NCU05608 – Serine/threonine-protein kinase TOR in Neurospora crassa

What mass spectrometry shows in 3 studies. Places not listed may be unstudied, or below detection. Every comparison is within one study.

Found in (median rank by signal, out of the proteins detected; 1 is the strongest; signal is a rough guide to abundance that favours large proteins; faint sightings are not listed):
  mycelium  #830 of 3600 (1 study)
  cultured cells  #1300 of 3200 (2 studies, 930 to 1700)
  conidia  #1900 of 3600 (1 study)